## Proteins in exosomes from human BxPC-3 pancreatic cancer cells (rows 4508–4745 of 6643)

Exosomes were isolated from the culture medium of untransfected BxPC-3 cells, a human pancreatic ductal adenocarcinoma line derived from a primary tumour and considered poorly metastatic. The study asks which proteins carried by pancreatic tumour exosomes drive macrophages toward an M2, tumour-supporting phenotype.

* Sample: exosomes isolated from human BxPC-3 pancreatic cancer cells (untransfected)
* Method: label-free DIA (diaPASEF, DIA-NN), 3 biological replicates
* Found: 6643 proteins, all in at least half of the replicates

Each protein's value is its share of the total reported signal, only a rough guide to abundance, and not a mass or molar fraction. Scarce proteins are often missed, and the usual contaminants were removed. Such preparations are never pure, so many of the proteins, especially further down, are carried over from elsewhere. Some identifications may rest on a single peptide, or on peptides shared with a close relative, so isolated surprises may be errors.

Rank,Symbol,Protein name,Abundance (ppm),Found in,Usual location
4508,WAC,WW domain-containing adapter protein with coiled-coil,21,3/3,nucleus
4509,EFNB1,Ephrin-B1,21,3/3,cell membrane and membrane raft
4510,PTDSS1,Phosphatidylserine synthase 1,21,3/3,endoplasmic reticulum
4511,PCTP,Phosphatidylcholine transfer protein,21,3/3,cytoplasm
4512,KRI1,Protein KRI1 homolog,21,3/3,
4513,NEGR1,Neuronal growth regulator 1,21,3/3,cell membrane
4514,FHIP2A,FHF complex subunit HOOK interacting protein 2A,21,3/3,
4515,EVI2A,Protein EVI2A,21,3/3,membrane
4516,SLC35A4,SLC35A4 upstream open reading frame protein,21,3/3,mitochondrion
4517,AIFM2,Ferroptosis suppressor protein 1,21,3/3,lipid droplet and cell membrane
4518,FAM136A,Protein FAM136A,21,3/3,
4519,PAM,Peptidyl-glycine alpha-amidating monooxygenase,21,3/3,cytoplasmic vesicle and secretory vesicle membrane
4520,MX1,Interferon-induced GTP-binding protein Mx1,21,3/3,cytoplasm and endoplasmic reticulum
4521,JAK2,Tyrosine-protein kinase JAK2,21,3/3,endomembrane system and cytoplasm
4522,CWH43,PGAP2-interacting protein,21,2/3,membrane
4523,OSBPL1A,Oxysterol-binding protein-related protein 1,21,3/3,late endosome
4524,POLR1F,DNA-directed RNA polymerase I subunit RPA43,21,3/3,nucleus and nucleolus
4525,PPM1H,Protein phosphatase 1H,21,2/3,nucleus and cytoplasm
4526,HLA-G,"HLA class I histocompatibility antigen, alpha chain G",21,3/3,cell membrane and endoplasmic reticulum
4527,PTPRK,Receptor-type tyrosine-protein phosphatase kappa,21,3/3,cell junction and adherens junction
4528,BCR,Breakpoint cluster region protein,21,3/3,postsynaptic density and cell projection
4529,SIRPB1,Signal-regulatory protein beta-1,21,3/3,cell membrane
4530,DCTPP1,dCTP pyrophosphatase 1,21,3/3,mitochondrion and nucleus
4531,TMEM14C,Transmembrane protein 14C,21,3/3,mitochondrion
4532,UPF3B,Regulator of nonsense transcripts 3B,21,3/3,nucleus and cytoplasm
4533,DCTD,Deoxycytidylate deaminase,21,3/3,
4534,ST3GAL1,"CMP-N-acetylneuraminate-beta-galactosamide-alpha-2,3-sialyltransferase 1",21,3/3,Golgi and secreted
4535,ATR,Serine/threonine-protein kinase ATR,21,3/3,nucleus and chromosome
4536,ZBTB7A,Zinc finger and BTB domain-containing protein 7A,21,3/3,nucleus
4537,NAIP,Baculoviral IAP repeat-containing protein 1,21,3/3,
4538,CPOX,"Oxygen-dependent coproporphyrinogen-III oxidase, mitochondrial",21,3/3,mitochondrion
4539,MRPL17,Large ribosomal subunit protein bL17m,21,3/3,mitochondrion
4540,DCAF5,DDB1- and CUL4-associated factor 5,21,3/3,
4541,ARMC6,Armadillo repeat-containing protein 6,21,3/3,
4542,MRPL53,Large ribosomal subunit protein mL53,21,3/3,mitochondrion
4543,RNASE3,Eosinophil cationic protein,21,3/3,secreted
4544,ACVR1,Activin receptor type-1,21,3/3,membrane
4545,MLKL,Mixed lineage kinase domain-like protein,21,3/3,cytoplasm and cell membrane
4546,SPRYD3,SPRY domain-containing protein 3,21,3/3,
4547,ARHGEF11,Rho guanine nucleotide exchange factor 11,21,3/3,cytoplasm and membrane
4548,BNIP2,BCL2/adenovirus E1B 19 kDa protein-interacting protein 2,21,3/3,cytoplasm and perinuclear region
4549,IFNAR1,Interferon alpha/beta receptor 1,21,3/3,cell membrane and late endosome
4550,DNAJC16,DnaJ homolog subfamily C member 16,21,3/3,endoplasmic reticulum
4551,HDDC2,5'-deoxynucleotidase HDDC2,21,3/3,
4552,CAP2,Adenylyl cyclase-associated protein 2,21,3/3,cell membrane
4553,DNAJB12,DnaJ homolog subfamily B member 12,21,3/3,endoplasmic reticulum and nucleus
4554,CD300LF,CMRF35-like molecule 1,21,3/3,cell membrane
4555,STK11,Serine/threonine-protein kinase STK11,21,3/3,nucleus and cytoplasm
4556,MIA3,Transport and Golgi organization protein 1 homolog,21,3/3,endoplasmic reticulum
4557,NFATC2,"Nuclear factor of activated T-cells, cytoplasmic 2",21,3/3,cytoplasm and nucleus
4558,MED15,Mediator of RNA polymerase II transcription subunit 15,21,3/3,cytoplasm and nucleus
4559,TMEM70,"Transmembrane protein 70, mitochondrial",21,3/3,mitochondrion
4560,ZNF521,Zinc finger protein 521,21,3/3,nucleus
4561,CPS1,"Carbamoyl-phosphate synthase [ammonia], mitochondrial",21,3/3,mitochondrion and nucleus
4562,NDC80,Kinetochore protein NDC80 homolog,21,3/3,nucleus and chromosome
4563,DNAJC17,DnaJ homolog subfamily C member 17,21,3/3,cytoplasm and nucleus
4564,NR2C2AP,Nuclear receptor 2C2-associated protein,21,3/3,nucleus
4565,FLVCR1,Choline/ethanolamine transporter FLVCR1,21,3/3,cell membrane and mitochondrion
4566,ZC3H7B,Zinc finger CCCH domain-containing protein 7B,21,3/3,nucleus
4567,PCSK6,Proprotein convertase subtilisin/kexin type 6,21,3/3,secreted and endoplasmic reticulum
4568,ATP9A,Probable phospholipid-transporting ATPase IIA,21,3/3,early endosome membrane and recycling endosome membrane
4569,INTS8,Integrator complex subunit 8,21,3/3,nucleus and chromosome
4570,RBCK1,RanBP-type and C3HC4-type zinc finger-containing protein 1,21,3/3,
4571,TNFRSF10A,Tumor necrosis factor receptor superfamily member 10A,21,3/3,cell membrane and membrane raft
4572,GOSR2,Golgi SNAP receptor complex member 2,21,3/3,Golgi and endoplasmic reticulum
4573,ACE,Angiotensin-converting enzyme,21,3/3,cell membrane and cytoplasm
4574,KRIT1,Krev interaction trapped protein 1,21,3/3,cytoplasm and cytoskeleton
4575,ARIH2,E3 ubiquitin-protein ligase ARIH2,21,3/3,nucleus and cytoplasm
4576,TRIM11,E3 ubiquitin-protein ligase TRIM11,21,3/3,cytoplasm and nucleus
4577,CYTH1,Cytohesin-1,21,3/3,cell membrane and cytoplasm
4578,MRPL3,Large ribosomal subunit protein uL3m,21,3/3,mitochondrion
4579,KATNA1,Katanin p60 ATPase-containing subunit A1,21,3/3,cytoplasm and midbody
4580,HOOK3,Protein Hook homolog 3,21,3/3,cytoplasm and cytoskeleton
4581,CLDN5,Claudin-5,21,3/3,cell junction and tight junction
4582,SP100,Nuclear autoantigen Sp-100,21,3/3,nucleus and pml body
4583,PPP1R2,Protein phosphatase inhibitor 2,21,3/3,
4584,UQCC2,Ubiquinol-cytochrome c reductase complex assembly factor 2,21,3/3,mitochondrion
4585,MAP3K7,Mitogen-activated protein kinase kinase kinase 7,21,3/3,cytoplasm and cell membrane
4586,MRPS23,Small ribosomal subunit protein mS23,21,3/3,mitochondrion
4587,DIP2C,Disco-interacting protein 2 homolog C,21,3/3,
4588,FLT4,Vascular endothelial growth factor receptor 3,21,3/3,cell membrane and cytoplasm
4589,BMPR2,Bone morphogenetic protein receptor type-2,21,3/3,cell membrane
4590,BCKDK,Branched-chain alpha-ketoacid dehydrogenase kinase,21,3/3,mitochondrion
4591,SS18,Protein SSXT,21,3/3,nucleus
4592,PIANP,PILR alpha-associated neural protein,21,3/3,membrane
4593,DDX10,Probable ATP-dependent RNA helicase DDX10,21,3/3,cytoplasm and nucleus
4594,ADCY3,Adenylate cyclase type 3,21,3/3,cell membrane and cytoplasm
4595,PLCL2,Inactive phospholipase C-like protein 2,21,3/3,cytoplasm
4596,BNIP1,Vesicle transport protein SEC20,21,3/3,endoplasmic reticulum and mitochondrion
4597,SLC39A8,Metal cation symporter ZIP8,21,3/3,cell membrane and lysosome
4598,TRAF6,TNF receptor-associated factor 6,21,3/3,cytoplasm and cell cortex
4599,OAS1,2'-5'-oligoadenylate synthase 1,21,3/3,cytoplasm and mitochondrion
4600,CENPF,Centromere protein F,21,3/3,cytoplasm and perinuclear region
4601,TLK1,Serine/threonine-protein kinase tousled-like 1,21,3/3,nucleus
4602,ALG12,"Dol-P-Man:Man(7)GlcNAc(2)-PP-Dol alpha-1,6-mannosyltransferase",21,3/3,endoplasmic reticulum
4603,ICOSLG,ICOS ligand,21,3/3,cell membrane
4604,MTX3,Metaxin-3,21,3/3,mitochondrion
4605,USP12,Ubiquitin carboxyl-terminal hydrolase 12,21,3/3,nucleus and cytoplasm
4606,AIDA,"Axin interactor, dorsalization-associated protein",21,3/3,
4607,AKR1E2,"1,5-anhydro-D-fructose reductase",21,3/3,cytoplasm
4608,GOLPH3L,Golgi phosphoprotein 3-like,21,3/3,Golgi
4609,AP4S1,AP-4 complex subunit sigma-1,21,3/3,Golgi
4610,STX16,Syntaxin-16,21,3/3,Golgi and cytoplasm
4611,SIGIRR,Single Ig IL-1-related receptor,20,3/3,membrane
4612,LCLAT1,Lysocardiolipin acyltransferase 1,20,3/3,endoplasmic reticulum
4613,SSU72,RNA polymerase II subunit A C-terminal domain phosphatase SSU72,20,3/3,nucleus and cytoplasm
4614,MADD,MAP kinase-activating death domain protein,20,3/3,cell membrane and cytoplasm
4615,SEPTIN3,Neuronal-specific septin-3,20,3/3,cytoplasm and cytoskeleton
4616,LAS1L,Ribosomal biogenesis protein LAS1L,20,3/3,nucleus and nucleolus
4617,HAL,Histidine ammonia-lyase,20,3/3,
4618,PEX11B,Peroxisomal membrane protein 11B,20,3/3,peroxisome
4619,HAUS4,HAUS augmin-like complex subunit 4,20,3/3,cytoplasm and cytoskeleton
4620,GTF3C5,General transcription factor 3C polypeptide 5,20,3/3,nucleus
4621,STAP1,Signal-transducing adaptor protein 1,20,3/3,nucleus and cytoplasm
4622,PPP3CB,Serine/threonine-protein phosphatase 2B catalytic subunit beta isoform,20,3/3,cytoplasm
4623,PCCA,"Propionyl-CoA carboxylase alpha chain, mitochondrial",20,3/3,mitochondrion
4624,SNUPN,Snurportin-1,20,3/3,nucleus and cytoplasm
4625,MORC2,ATPase MORC2,20,3/3,nucleus and cytoplasm
4626,ELL,RNA polymerase II elongation factor ELL,20,3/3,nucleus and cajal body
4627,NFU1,"NFU1 iron-sulfur cluster scaffold homolog, mitochondrial",20,3/3,mitochondrion and cytoplasm
4628,ZNF687,Zinc finger protein 687,20,3/3,cytoplasm and nucleus
4629,CYB5R1,NADH-cytochrome b5 reductase 1,20,3/3,membrane
4630,TFIP11,Tuftelin-interacting protein 11,20,3/3,cytoplasm and nucleus
4631,RNASE4,Ribonuclease 4,20,3/3,secreted
4632,TEC,Tyrosine-protein kinase Tec,20,3/3,cytoplasm and cell membrane
4633,TMEM126A,Transmembrane protein 126A,20,3/3,mitochondrion
4634,MRPL49,Large ribosomal subunit protein mL49,20,3/3,mitochondrion
4635,IRAK3,Interleukin-1 receptor-associated kinase 3,20,3/3,cytoplasm and nucleus
4636,CALCOCO1,Calcium-binding and coiled-coil domain-containing protein 1,20,3/3,cytoplasm and nucleus
4637,CFAP298,Cilia- and flagella-associated protein 298,20,3/3,cytoplasm and cytoskeleton
4638,TPRG1L,Tumor protein p63-regulated gene 1-like protein,20,3/3,cytoplasmic vesicle and secretory vesicle
4639,INO80,Chromatin-remodeling ATPase INO80,20,3/3,cytoplasm and nucleus
4640,ZC3H14,Zinc finger CCCH domain-containing protein 14,20,3/3,nucleus and cytoplasm
4641,CCDC180,Coiled-coil domain-containing protein 180,20,2/3,
4642,KPNA4,Importin subunit alpha-3,20,3/3,cytoplasm and nucleus
4643,CYFIP2,Cytoplasmic FMR1-interacting protein 2,20,3/3,cytoplasm and nucleus
4644,PAK4,Serine/threonine-protein kinase PAK 4,20,3/3,cytoplasm
4645,CEACAM5,CEA cell adhesion molecule 5,20,3/3,
4646,PFDN4,Prefoldin subunit 4,20,3/3,nucleus and cytoplasm
4647,QTRT2,Queuine tRNA-ribosyltransferase accessory subunit 2,20,3/3,cytoplasm and mitochondrion
4648,RPL7L1,Ribosomal protein uL30-like,20,3/3,
4649,FHL2,Four and a half LIM domains protein 2,20,3/3,cytoplasm and nucleus
4650,NDUFAF2,NADH dehydrogenase [ubiquinone] 1 alpha subcomplex assembly factor 2,20,3/3,mitochondrion
4651,RFLNA,Refilin-A,20,2/3,cytoplasm and cytoskeleton
4652,SEZ6L2,Seizure related 6 homolog like 2,20,3/3,
4653,TMX2,Thioredoxin-related transmembrane protein 2,20,3/3,endoplasmic reticulum and mitochondrion
4654,ZFTRAF1,Zinc finger TRAF-type-containing protein 1,20,3/3,cytoplasm and perinuclear region
4655,SLC2A13,Proton myo-inositol cotransporter,20,3/3,cell membrane
4656,EIF4EBP1,Eukaryotic translation initiation factor 4E-binding protein 1,20,3/3,cytoplasm and nucleus
4657,EI24,Etoposide-induced protein 2.4 homolog,20,3/3,nucleus and cytoplasm
4658,LAMB1,Laminin subunit beta-1,20,3/3,secreted and extracellular space
4659,MPI,Mannose-6-phosphate isomerase,20,3/3,cytoplasm
4660,MAGEB2,Melanoma-associated antigen B2,20,3/3,
4661,VRK3,Serine/threonine-protein kinase VRK3,20,3/3,nucleus and cytoplasm
4662,CXCR2,C-X-C chemokine receptor type 2,20,3/3,cell membrane
4663,PTCD3,Small ribosomal subunit protein mS39,20,3/3,mitochondrion
4664,TRIM4,E3 ubiquitin-protein ligase TRIM4,20,3/3,cytoplasm
4665,KYAT3,Kynurenine--oxoglutarate transaminase 3,20,3/3,
4666,EXOSC7,Exosome complex component RRP42,20,3/3,nucleus and nucleolus
4667,HSBP1,Heat shock factor-binding protein 1,20,3/3,nucleus
4668,RDH13,Retinol dehydrogenase 13,20,3/3,mitochondrion
4669,RCL1,RNA 3'-terminal phosphate cyclase-like protein,20,3/3,nucleus and nucleolus
4670,CNOT11,CCR4-NOT transcription complex subunit 11,20,3/3,cytoplasm and nucleus
4671,MPHOSPH8,M-phase phosphoprotein 8,20,3/3,nucleus and chromosome
4672,PFKFB2,"6-phosphofructo-2-kinase/fructose-2,6-bisphosphatase 2",20,3/3,
4673,LRRC8A,Volume-regulated anion channel subunit LRRC8A,20,3/3,cell membrane and lysosome
4674,RRAS2,Ras-related protein R-Ras2,20,3/3,cell membrane and Golgi
4675,FBXL8,F-box/LRR-repeat protein 8,20,3/3,
4676,ANAPC16,Anaphase-promoting complex subunit 16,20,3/3,cytoplasm and nucleus
4677,GALNT12,Polypeptide N-acetylgalactosaminyltransferase 12,20,3/3,Golgi
4678,NT5DC3,5'-nucleotidase domain-containing protein 3,20,3/3,
4679,DDX59,Probable ATP-dependent RNA helicase DDX59,20,3/3,cytoplasm and nucleus
4680,MIOS,GATOR2 complex protein MIOS,20,3/3,lysosome
4681,KBTBD4,Kelch repeat and BTB domain-containing protein 4,20,3/3,
4682,GATD1,Glutamine amidotransferase-like class 1 domain-containing protein 1,20,3/3,secreted and early endosome
4683,FDXR,"NADPH:adrenodoxin oxidoreductase, mitochondrial",20,3/3,mitochondrion
4684,MACROD1,ADP-ribose glycohydrolase MACROD1,20,3/3,nucleus
4685,ASCC1,Activating signal cointegrator 1 complex subunit 1,20,3/3,
4686,AKR7A3,Aldo-keto reductase family 7 member A3,20,3/3,cytoplasm
4687,SLC9A6,Sodium/hydrogen exchanger 6,20,3/3,endosome membrane and recycling endosome membrane
4688,RIF1,Telomere-associated protein RIF1,20,3/3,nucleus and chromosome
4689,KIFBP,KIF-binding protein,20,3/3,cytoplasm and cytoskeleton
4690,MEAF6,Chromatin modification-related protein MEAF6,20,3/3,nucleus and nucleolus
4691,PAFAH2,"Platelet-activating factor acetylhydrolase 2, cytoplasmic",20,3/3,cytoplasm and membrane
4692,AARSD1,Alanyl-tRNA editing protein Aarsd1,20,3/3,cytoplasm
4693,SLC43A2,Large neutral amino acids transporter small subunit 4,20,3/3,cell membrane and basolateral cell membrane
4694,TSPAN15,Tetraspanin-15,20,3/3,cell membrane and late endosome membrane
4695,GADD45GIP1,Large ribosomal subunit protein mL64,20,3/3,mitochondrion and nucleus
4696,TRMT11,tRNA (guanine(10)-N(2))-methyltransferase TRMT11,20,3/3,cytoplasm
4697,VWA5A,von Willebrand factor A domain-containing protein 5A,20,3/3,
4698,ARL5A,ADP-ribosylation factor-like protein 5A,20,3/3,
4699,MFN2,Mitofusin-2,20,3/3,mitochondrion
4700,VMA22,Vacuolar ATPase assembly protein VMA22,20,3/3,endosome and lysosome
4701,OXR1,Oxidation resistance protein 1,20,3/3,mitochondrion
4702,INPP4B,Inositol polyphosphate 4-phosphatase type II,20,3/3,
4703,MRPL27,Large ribosomal subunit protein bL27m,20,3/3,mitochondrion
4704,SHTN1,Shootin-1,20,3/3,perikaryon and cell projection
4705,SUGP2,SURP and G-patch domain-containing protein 2,20,3/3,nucleus
4706,TAP1,Antigen peptide transporter 1,20,3/3,endoplasmic reticulum
4707,TET2,Methylcytosine dioxygenase TET2,20,2/3,nucleus and chromosome
4708,FAM114A2,Protein FAM114A2,20,3/3,
4709,ANKRD50,Ankyrin repeat domain-containing protein 50,20,3/3,endosome
4710,PRAF2,PRA1 family protein 2,20,3/3,endosome membrane
4711,FUT8,"Alpha-(1,6)-fucosyltransferase",20,3/3,Golgi
4712,CDK7,Cyclin-dependent kinase 7,20,3/3,nucleus and cytoplasm
4713,NEDD1,Protein NEDD1,20,3/3,cytoplasm and cytoskeleton
4714,SRXN1,Sulfiredoxin-1,20,3/3,cytoplasm
4715,TBP,TATA-box-binding protein,20,3/3,nucleus
4716,NPTX1,Neuronal pentraxin-1,20,3/3,secreted and cytoplasmic vesicle
4717,WASHC3,WASH complex subunit 3,20,3/3,early endosome
4718,TAF5,Transcription initiation factor TFIID subunit 5,20,3/3,nucleus
4719,YBX3,Y-box-binding protein 3,20,3/3,cytoplasm and nucleus
4720,XPR1,Solute carrier family 53 member 1,20,3/3,cell membrane
4721,STXBP1,Syntaxin-binding protein 1,20,3/3,cytoplasm and cytosol
4722,IFNGR2,Interferon gamma receptor 2,20,3/3,cell membrane and cytoplasmic vesicle membrane
4723,CSAD,Cysteine sulfinic acid decarboxylase,20,3/3,
4724,EMC3,ER membrane protein complex subunit 3,20,3/3,endoplasmic reticulum
4725,METRNL,Meteorin-like protein,20,3/3,secreted
4726,FGL2,Fibroleukin,20,3/3,secreted
4727,OVCH1,Ovochymase-1,20,3/3,secreted
4728,SARNP,SAP domain-containing ribonucleoprotein,20,3/3,nucleus
4729,NSUN5,28S rRNA (cytosine-C(5))-methyltransferase,20,3/3,nucleus and nucleolus
4730,RIN1,Ras and Rab interactor 1,20,3/3,cytoplasm and membrane
4731,PLVAP,Plasmalemma vesicle-associated protein,19,3/3,cell membrane and membrane
4732,FHL3,Four and a half LIM domains protein 3,19,3/3,nucleus and cytoplasm
4733,PLRG1,Pleiotropic regulator 1,19,3/3,nucleus
4734,SLC4A1AP,Kanadaptin,19,3/3,nucleus and cytoplasm
4735,FEZ2,Fasciculation and elongation protein zeta-2,19,3/3,
4736,HPD,4-hydroxyphenylpyruvate dioxygenase,19,3/3,cytoplasm and endoplasmic reticulum
4737,WDFY3,WD repeat and FYVE domain-containing protein 3,19,3/3,nucleus and cytoplasm
4738,TLN2,Talin-2,19,3/3,cytoplasm and cell junction
4739,POMK,Protein O-mannose kinase,19,3/3,endoplasmic reticulum
4740,TSC22D1,TSC22 domain family protein 1,19,3/3,cytoplasm and nucleus
4741,UTP6,U3 small nucleolar RNA-associated protein 6 homolog,19,3/3,nucleus and nucleolus
4742,RNF41,E3 ubiquitin-protein ligase NRDP1,19,3/3,
4743,LRP10,Low-density lipoprotein receptor-related protein 10,19,3/3,membrane and coated pit
4744,MCAT,"Malonyl-CoA-acyl carrier protein transacylase, mitochondrial",19,3/3,mitochondrion
4745,HAUS3,HAUS augmin-like complex subunit 3,19,3/3,cytoplasm and cytoskeleton